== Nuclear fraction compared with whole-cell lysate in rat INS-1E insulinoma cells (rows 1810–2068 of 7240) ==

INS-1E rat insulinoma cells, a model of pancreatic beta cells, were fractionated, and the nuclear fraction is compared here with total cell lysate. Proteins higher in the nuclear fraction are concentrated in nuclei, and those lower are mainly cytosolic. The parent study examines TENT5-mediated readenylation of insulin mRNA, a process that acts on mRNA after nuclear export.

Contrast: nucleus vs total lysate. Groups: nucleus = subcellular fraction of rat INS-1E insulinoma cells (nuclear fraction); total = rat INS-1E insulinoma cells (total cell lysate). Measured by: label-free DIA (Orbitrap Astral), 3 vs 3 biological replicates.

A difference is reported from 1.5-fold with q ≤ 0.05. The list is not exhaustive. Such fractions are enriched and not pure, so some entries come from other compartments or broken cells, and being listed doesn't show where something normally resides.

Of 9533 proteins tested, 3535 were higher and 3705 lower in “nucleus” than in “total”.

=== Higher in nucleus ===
gene	name	fold	same direction in	q
Zfp729	Zinc finger protein 729	6.9x	3/3	0.0001
Hnrnpu	Heterogeneous nuclear ribonucleoprotein U	6.9x	3/3	1e-07
Hells	Proliferation-associated SNF2-like protein	6.9x	3/3	2e-07
Bend3	BEN domain containing 3	6.9x	3/3	3e-07
Crnkl1	Crooked neck-like protein 1	6.9x	3/3	4e-07
Bcl7b	BAF chromatin remodeling complex subunit BCL7B	6.9x	3/3	1e-05
Cdh2	Cadherin-2	6.9x	3/3	2e-07
Abtb2	Ankyrin repeat and BTB/POZ domain-containing protein 2	6.9x	3/3	5e-05
Cntfr	Ciliary neurotrophic factor receptor subunit alpha	6.8x	3/3	2e-07
ENSRNOG00000066827	Zinc finger protein 431-like	6.8x	3/3	5e-05
Nkrf	NF-kappa-B-repressing factor	6.8x	3/3	8e-07
Tcf3	Transcription factor E2-alpha	6.8x	3/3	7e-06
Ndufv1	NADH dehydrogenase [ubiquinone] flavoprotein 1, mitochondrial	6.8x	3/3	1e-07
Kat6b	histone acetyltransferase	6.8x	3/3	5e-07
Snrnp200	U5 small nuclear ribonucleoprotein 200 kDa helicase	6.8x	3/3	2e-07
Prr3	Proline-rich protein 3	6.8x	3/3	3e-06
Arid1b	AT-rich interaction domain 1B	6.8x	3/3	3e-07
Gzf1	GDNF-inducible zinc finger protein 1	6.8x	3/3	2e-07
Cfap53	Methyl-CpG binding domain protein 1	6.8x	3/3	4e-07
Lmtk3	Lemur tyrosine kinase 3	6.8x	3/3	0.0001
Ndufa11	NADH dehydrogenase [ubiquinone] 1 alpha subcomplex subunit 11	6.8x	3/3	2e-07
Rbmxl1	Rbmx like 1	6.8x	3/3	9e-07
Nkx2-2	NK2 homeobox 2	6.8x	3/3	4e-06
Zfp180	Zinc finger protein 180	6.8x	3/3	1e-06
Zfp292	Zinc finger protein 292	6.8x	3/3	2e-07
Snip1	Smad nuclear interacting protein 1	6.8x	3/3	2e-07
Unc13b	Unc-13 homolog B	6.8x	3/3	5e-07
AABR07009105.1	Uncharacterized protein	6.8x	3/3	1e-05
Chaf1a	Chromatin assembly factor 1 subunit A	6.7x	3/3	2e-07
Znf260	Zinc finger protein 260	6.7x	3/3	3e-07
Trpc1	Short transient receptor potential channel 1	6.7x	3/3	1e-06
Casp8ap2	CASP8-associated protein 2	6.7x	3/3	5e-07
Srrt	Arsenite-resistance protein 2	6.7x	3/3	2e-07
Snrnp48	Small nuclear ribonucleoprotein U11/U12 subunit 48	6.7x	3/3	3e-07
Rims2	Regulating synaptic membrane exocytosis 2	6.7x	3/3	3e-07
Zmat1	Zinc finger, matrin-type 1	6.7x	3/3	1e-06
Trim66	Tripartite motif-containing 66	6.7x	3/3	7e-06
Ddx3x	RNA helicase	6.7x	3/3	7e-07
Bud13	BUD13 homolog	6.7x	3/3	4e-07
Pdp1	[Pyruvate dehydrogenase [acetyl-transferring]]-phosphatase 1, mitochondrial	6.7x	3/3	3e-07
Znf780b	Zinc finger protein 60-like	6.6x	3/3	4e-06
Taf15	TATA-box binding protein associated factor 15	6.6x	3/3	1e-06
Ablim1	Actin-binding LIM protein 1	6.6x	3/3	4e-07
Zfp617	Zinc finger protein 617	6.6x	3/3	0.0002
Mafk	MAF bZIP transcription factor K	6.6x	3/3	1e-06
Bsn	Bassoon (presynaptic cytomatrix protein)	6.6x	3/3	2e-07
Zfp275	Zinc finger protein 275	6.6x	3/3	4e-07
Ddx39b	Spliceosome RNA helicase Ddx39b	6.6x	3/3	1e-07
Prpf8	Pre-mRNA-processing-splicing factor 8	6.6x	3/3	2e-07
Smu1	WD40 repeat-containing protein SMU1	6.6x	3/3	2e-07
Rsf1	Remodeling and spacing factor 1	6.6x	3/3	2e-07
Cd59b	CD59 glycoprotein	6.6x	3/3	2e-06
Homer1	Homer protein homolog 1	6.6x	3/3	1e-07
U2af1	U2 small nuclear RNA auxiliary factor 1	6.6x	3/3	8e-07
Ndufs8	NADH dehydrogenase [ubiquinone] iron-sulfur protein 8, mitochondrial	6.6x	3/3	0.0001
Ndufa9	NADH dehydrogenase [ubiquinone] 1 alpha subcomplex subunit 9, mitochondrial	6.6x	3/3	2e-07
Cbll1	E3 ubiquitin-protein ligase Hakai	6.6x	3/3	6e-07
Cep162	Centrosomal protein of 162 kDa	6.6x	3/3	1e-06
Rbm39	RNA binding motif protein 39	6.6x	3/3	6e-07
LOC134485936	Zinc finger CCCH domain-containing protein 11A	6.6x	3/3	4e-06
Leo1	RNA polymerase-associated protein LEO1	6.6x	3/3	3e-07
Ddx46	Probable ATP-dependent RNA helicase DDX46	6.6x	3/3	8e-07
Mllt6	MLLT6, PHD finger containing	6.6x	3/3	5e-06
Mis18bp1	Mis18-binding protein 1	6.6x	3/3	0.0001
Fyn	Tyrosine-protein kinase Fyn	6.5x	3/3	1e-07
Sun2	Sad1 and UNC84 domain containing 2	6.5x	3/3	2e-07
Nfyb	Nuclear transcription factor Y subunit beta	6.5x	3/3	1e-05
Zfp874b	Zinc finger protein 58	6.5x	3/3	5e-05
Rimbp3	RIMS binding protein 3	6.5x	3/3	7e-05
Taf1a	TATA box-binding protein-associated factor RNA polymerase I subunit A	6.5x	3/3	4e-06
Jup	Junction plakoglobin	6.5x	3/3	4e-07
Dlg5	Disks large homolog 5	6.5x	3/3	3e-07
Nktr	peptidylprolyl isomerase	6.5x	3/3	1e-06
Frs2	Fibroblast growth factor receptor substrate 2	6.5x	3/3	4e-07
Rsrc2	Arginine/serine-rich coiled-coil protein 2	6.5x	3/3	2e-05
Zfp438	Zinc finger protein 438	6.5x	3/3	5e-06
Actb	Actin, cytoplasmic 1	6.5x	3/3	2e-06
Spout1	28S rRNA (uridine-N(3))-methyltransferase	6.5x	3/3	2e-07
Mtch2	Mitochondrial carrier 2	6.5x	3/3	3e-07
Smarca2	SWI/SNF related, matrix associated, actin dependent regulator of chromatin, subfamily a, member 2	6.5x	3/3	1e-06
Wdr3	WD repeat domain 3	6.5x	3/3	2e-07
Ndufs7	NADH dehydrogenase [ubiquinone] iron-sulfur protein 7, mitochondrial	6.5x	3/3	8e-07
Cdc73	Parafibromin	6.5x	3/3	2e-07
Zfp54	Zinc finger protein 54	6.5x	3/3	3e-06
Smarcd2	SWI/SNF-related matrix-associated actin-dependent regulator of chromatin subfamily D member 2	6.5x	3/3	5e-07
Noc4l	Nucleolar complex protein 4 homolog	6.5x	3/3	1e-07
Znf8	Zinc finger protein 8	6.5x	3/3	9e-06
Tnfaip1	BTB/POZ domain-containing adapter for CUL3-mediated RhoA degradation protein 2	6.5x	3/3	5e-06
Wdr76	WD repeat-containing protein 76	6.5x	3/3	2e-06
Rpf2	Ribosome production factor 2 homolog	6.5x	3/3	5e-07
Fcho1	FCH and mu domain containing endocytic adaptor 1	6.5x	3/3	4e-07
Cdca8	Borealin	6.5x	3/3	1e-06
Nsd3	Nuclear receptor binding SET domain protein 3	6.4x	3/3	2e-07
Mxd4	Max dimerization protein 4	6.4x	3/3	2e-05
Pard3	Partitioning defective 3 homolog	6.4x	3/3	3e-07
Mib2	E3 ubiquitin-protein ligase MIB2	6.4x	3/3	4e-07
Nepn	Nephrocan	6.4x	2/2	0.01
Dpf1	Double PHD fingers 1	6.4x	3/3	1e-06
Lamtor1	Ragulator complex protein LAMTOR1	6.4x	3/3	4e-05
Trim27	RING-type E3 ubiquitin transferase	6.4x	3/3	6e-07
Sltm	SAFB-like transcription modulator	6.4x	3/3	1e-06
Terf2ip	Telomeric repeat-binding factor 2-interacting protein 1	6.4x	3/3	1e-06
Chd3	Chromodomain helicase DNA binding protein 3	6.4x	3/3	2e-06
Rai1	Retinoic acid induced 1	6.4x	3/3	5e-06
Stk35	Serine/threonine-protein kinase 35	6.4x	3/3	1e-05
Trim14	Trim14 protein	6.4x	3/3	3e-06
Tent2	Poly(A) RNA polymerase GLD2	6.4x	3/3	3e-07
Ppp1r12b	Protein phosphatase 1 regulatory subunit	6.4x	3/3	2e-06
Usp6nl	USP6 N-terminal-like protein	6.4x	3/3	2e-07
Naif1	Nuclear apoptosis inducing factor 1	6.4x	3/3	5e-05
Zbtb10	Zinc finger and BTB domain containing 10	6.3x	3/3	2e-07
Phf14	PHD finger protein 14	6.3x	3/3	5e-06
Zfp664	Zinc finger protein 664	6.3x	3/3	2e-05
Hnrnpr	Heterogeneous nuclear ribonucleoprotein Q	6.3x	3/3	1e-07
Zfp954	Zinc finger protein 954	6.3x	3/3	0.0001
Mfap1a	Microfibrillar-associated protein 1A	6.3x	3/3	8e-07
Srrm1	Serine and arginine repetitive matrix 1	6.3x	3/3	8e-07
Tbl3	Transducin beta-like protein 3	6.3x	3/3	1e-07
Cenpp	Centromere protein P	6.3x	3/3	5e-07
Nme3	Nucleoside diphosphate kinase	6.3x	3/3	7e-07
Prpf38b	Pre-mRNA-splicing factor 38B	6.3x	3/3	4e-07
U2af2	Splicing factor U2AF subunit	6.3x	3/3	2e-07
Ndufb11	NADH dehydrogenase [ubiquinone] 1 beta subcomplex subunit 11, mitochondrial	6.3x	3/3	7e-06
Mul1	Mitochondrial ubiquitin ligase activator of NFKB 1	6.3x	3/3	3e-07
Zfp655	Zinc finger protein 655	6.3x	3/3	7e-07
Slc26a6	Solute carrier family 26 member 6	6.3x	3/3	2e-06
Znf394	Zinc finger protein 394	6.3x	3/3	2e-05
Rspry1	Ring finger and SPRY domain containing 1	6.2x	3/3	2e-07
Ndufb7	NADH dehydrogenase [ubiquinone] 1 beta subcomplex subunit 7	6.2x	3/3	2e-07
Pds5b	Sister chromatid cohesion protein PDS5 homolog B	6.2x	3/3	3e-06

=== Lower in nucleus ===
symbol	protein	fold	same direction in	q
Prrc1	Protein PRRC1	7.6x	3/3	0.0001
Fam118b	Protein FAM118B	7.6x	2/2	0.0003
Anp32e	Acidic leucine-rich nuclear phosphoprotein 32 family member E	7.6x	3/3	1e-06
Lactb2	Endoribonuclease LACTB2	7.6x	3/3	6e-07
Pfdn5	Prefoldin subunit 5	7.6x	3/3	1e-05
Fkbp5	Peptidyl-prolyl cis-trans isomerase FKBP5	7.6x	3/3	1e-07
F8a1	40-kDa huntingtin-associated protein	7.6x	3/3	4e-05
Tfg	Trafficking from ER to golgi regulator	7.6x	3/3	6e-06
Drap1	Dr1-associated corepressor	7.6x	3/3	2e-06
Arf2	ADP-ribosylation factor 2	7.6x	3/3	3e-05
Cobll1	Cordon-bleu WH2 repeat protein-like 1	7.5x	3/3	3e-07
Vps50	Syndetin	7.5x	3/3	3e-07
Lzic	Protein LZIC	7.5x	2/2	0.0009
Cnn3	Calponin-3	7.5x	3/3	2e-05
Dut	Deoxyuridine 5'-triphosphate nucleotidohydrolase	7.5x	3/3	5e-06
Pfdn6	Prefoldin subunit 6	7.5x	3/3	5e-06
Arl6	ADP-ribosylation factor-like protein 6	7.5x	3/3	3e-06
Dera	deoxyribose-phosphate aldolase	7.4x	3/3	4e-07
Mettl2	tRNA N(3)-cytidine methyltransferase	7.4x	3/3	0.006
Ptpn23	Tyrosine-protein phosphatase non-receptor type 23	7.4x	3/3	2e-07
Snx3	Sorting nexin-3	7.4x	3/3	3e-07
Tbc1d15	TBC1 domain family, member 15	7.4x	3/3	2e-07
Cc2d1b	Coiled-coil and C2 domain-containing protein 1B	7.4x	3/3	1e-05
Psmc2	26S proteasome regulatory subunit 7	7.4x	3/3	2e-07
Swi5	DNA repair protein SWI5 homolog	7.4x	2/2	7e-05
Ikbkg	NF-kappa-B essential modulator	7.4x	3/3	1e-06
Lyrm7	Complex III assembly factor LYRM7	7.4x	3/3	1e-06
Pgp	Glycerol-3-phosphate phosphatase	7.4x	3/3	0.001
Fermt2	FERM domain containing kindlin 2	7.4x	3/3	6e-07
Cdc123	Translation initiation factor eIF2 assembly protein	7.4x	2/2	9e-06
Cycs	Cytochrome c, somatic	7.4x	3/3	1e-07
Ppp6r3	Protein phosphatase 6, regulatory subunit 3	7.4x	3/3	1e-07
Eef1a1l1	Eukaryotic translation elongation factor 1 alpha 1 like 1	7.4x	3/3	1e-06
Septin2	Septin-2	7.3x	3/3	7e-06
Ube2e2	Ubiquitin-conjugating enzyme E2E 2	7.3x	3/3	2e-06
Arhgap1	Rho GTPase activating protein 1	7.3x	3/3	1e-07
Zfp706	Zinc finger protein 706	7.3x	3/3	6e-05
Gca	Grancalcin	7.3x	3/3	5e-06
Mcrip1	Mapk-regulated corepressor-interacting protein 1	7.3x	3/3	4e-05
Rock2	Rho-associated protein kinase 2	7.3x	3/3	2e-07
Pdxdc1	Pyridoxal-dependent decarboxylase domain-containing protein 1	7.3x	3/3	3e-06
Vav2	Vav guanine nucleotide exchange factor 2	7.3x	3/3	8e-06
Q5M888	UPF0415 protein C7orf25 homolog	7.3x	2/2	1e-06
Usp13	Ubiquitin carboxyl-terminal hydrolase	7.2x	3/3	2e-07
Ak1	Uncharacterized protein	7.2x	3/3	1e-07
Mvb12a	Multivesicular body subunit 12A	7.2x	3/3	2e-05
Snca	Alpha-synuclein	7.2x	3/3	0.02
Pank2	Pantothenate kinase 2	7.2x	2/2	0.0002
Psmd4	26S proteasome non-ATPase regulatory subunit 4	7.2x	3/3	1e-07
Akt2	RAC-beta serine/threonine-protein kinase	7.2x	3/3	0.001
Manf	Mesencephalic astrocyte-derived neurotrophic factor	7.2x	3/3	1e-07
Atp5mpl	ATP synthase subunit ATP5MPL, mitochondrial	7.2x	3/3	1e-06
Rilpl1	RILP-like protein 1	7.2x	3/3	3e-06
Armh3	Armadillo-like helical domain containing 3	7.2x	3/3	9e-06
Tpd52l2	Tumor protein D54	7.2x	3/3	0.0005
Mat2b	Methionine adenosyltransferase 2 subunit beta	7.2x	3/3	1e-07
Mob1b	MOB kinase activator 1B	7.2x	3/3	2e-07
Sbno1	Protein strawberry notch homolog 1	7.2x	3/3	2e-07
Ccdc115	Vacuolar ATPase assembly protein VMA22	7.2x	3/3	4e-06
Pacs1	Phosphofurin acidic cluster sorting protein 1	7.1x	3/3	2e-07
Sec24a	SEC24 homolog A, COPII coat complex component	7.1x	3/3	1e-06
Rrm2l1	Ribonucleoside-diphosphate reductase subunit M2	7.1x	3/3	0.0001
Psmd1	26S proteasome non-ATPase regulatory subunit 1	7.1x	3/3	2e-07
Araf	Serine/threonine-protein kinase A-Raf	7.1x	3/3	2e-06
Mcmbp	Mini-chromosome maintenance complex-binding protein	7.1x	3/3	1e-07
Prdx5	Peroxiredoxin-5, mitochondrial	7.1x	3/3	3e-05
Ephx2	Bifunctional epoxide hydrolase 2	7.1x	3/3	4e-07
Pacs2	Phosphofurin acidic cluster sorting protein 2	7.1x	3/3	9e-07
Usp24	ubiquitinyl hydrolase 1	7.1x	3/3	3e-07
Bccip	BRCA2 and CDKN1A interacting protein	7.1x	3/3	5e-07
Hs1bp3	HCLS1-binding protein 3	7.1x	2/2	1e-05
Mapk10	Stress-activated protein kinase JNK	7.1x	3/3	5e-05
Myd88	Myeloid differentiation primary response protein MyD88	7.1x	3/3	5e-06
Tbc1d1	TBC1 domain family member 1	7.1x	3/3	1e-05
Clns1a	Methylosome subunit pICln	7x	3/3	0.0003
Psmd7	Proteasome 26S subunit, non-ATPase 7	7x	3/3	3e-07
Nubp1	Cytosolic Fe-S cluster assembly factor NUBP1	7x	3/3	0.003
Ampd2	AMP deaminase 2	7x	3/3	2e-07
Pbdc1	Polysaccharide biosynthesis domain containing 1	7x	3/3	3e-05
Aasdhppt	L-aminoadipate-semialdehyde dehydrogenase-phosphopantetheinyl transferase	7x	3/3	6e-06
Rad23a	UV excision repair protein RAD23	7x	2/2	0.001
Ube4b	Ubiquitin conjugation factor E4	7x	3/3	4e-07
Lap3	Cytosol aminopeptidase	7x	3/3	2e-07
Cacfd1	Calcium channel flower homolog	7x	2/2	6e-05
Metap2	Methionine aminopeptidase 2	7x	3/3	7e-07
Psmd11	26S proteasome non-ATPase regulatory subunit 11	7x	3/3	2e-07
Wdr54	WD repeat domain 54	7x	2/2	2e-05
Chmp1b	Charged multivesicular body protein 1B	7x	3/3	2e-07
Inpp5b	Type II inositol 1,4,5-trisphosphate 5-phosphatase	6.9x	3/3	1e-06
Pcyt2	Ethanolamine-phosphate cytidylyltransferase	6.9x	3/3	4e-06
Pfkfb3	6-phosphofructo-2-kinase/fructose-2,6-bisphosphatase 3	6.9x	3/3	5e-06
Usp4	Ubiquitin carboxyl-terminal hydrolase 4	6.9x	3/3	4e-05
Adap1	ArfGAP with dual PH domains 1	6.9x	3/3	2e-05
Plcb1	1-phosphatidylinositol 4,5-bisphosphate phosphodiesterase beta-1	6.9x	3/3	5e-06
Arl6ip1	ADP-ribosylation factor like GTPase 6 interacting protein 1	6.9x	3/3	8e-06
Htt	Huntingtin	6.9x	3/3	3e-06
Pak1	Serine/threonine-protein kinase PAK 1	6.9x	3/3	4e-07
Ostf1	Osteoclast-stimulating factor 1	6.8x	3/3	0.007
Ppip5k1	Inositol hexakisphosphate and diphosphoinositol-pentakisphosphate kinase	6.8x	3/3	0.0003
Pdcd6ip	Programmed cell death 6-interacting protein	6.8x	3/3	2e-07
Eya3	Eyes absent homolog	6.8x	3/3	1e-05
Nedd4	E3 ubiquitin-protein ligase	6.8x	3/3	2e-07
Plcg1	1-phosphatidylinositol 4,5-bisphosphate phosphodiesterase gamma	6.8x	3/3	7e-06
Eef1a1	Elongation factor 1-alpha 1	6.8x	3/3	2e-07
Ankmy2	Ankyrin repeat and MYND domain-containing protein 2	6.8x	3/3	2e-06
Oxr1	Oxidation resistance protein 1	6.8x	3/3	0.0003
Ttc39a	Tetratricopeptide repeat domain 39A	6.8x	3/3	0.001
Eefsec	Selenocysteine-specific elongation factor	6.8x	3/3	5e-07
Snx10	Sorting nexin 10	6.8x	3/3	0.001
Cert1	Ceramide transfer protein	6.8x	3/3	3e-07
Mapre2	Microtubule-associated protein RP/EB family member 2	6.8x	3/3	3e-06
Nbea	Neurobeachin	6.7x	3/3	3e-07
Fkbp2	peptidylprolyl isomerase	6.7x	3/3	2e-07
Brsk2	BR serine/threonine kinase 2	6.7x	3/3	8e-07
Psmd10	26S proteasome non-ATPase regulatory subunit 10	6.7x	3/3	4e-07
Cip2a	Cellular inhibitor of PP2A	6.7x	3/3	3e-07
Gsk3a	Glycogen synthase kinase-3 alpha	6.7x	3/3	1e-06
Sirt1	NAD-dependent protein deacetylase sirtuin-1	6.7x	3/3	3e-07
Crbn	Protein cereblon	6.6x	3/3	8e-06
Atp5if1	ATPase inhibitor, mitochondrial	6.6x	3/3	1e-05
Asb6	Ankyrin repeat and SOCS box-containing 6	6.6x	3/3	8e-07
Hace1	E3 ubiquitin-protein ligase HACE1	6.6x	3/3	5e-06
Gtpbp1	GTP-binding protein 1	6.6x	3/3	4e-07
Smap1	Small ArfGAP 1	6.6x	3/3	0.0003
Gch1	GTP cyclohydrolase 1	6.6x	3/3	6e-07
Guk1	Guanylate kinase	6.6x	3/3	1e-06
Mthfs	5-formyltetrahydrofolate cyclo-ligase	6.6x	3/3	1e-06
Sh3gl2	Endophilin-A1	6.6x	2/2	2e-05
Dxo	Decapping and exoribonuclease protein	6.6x	3/3	1e-05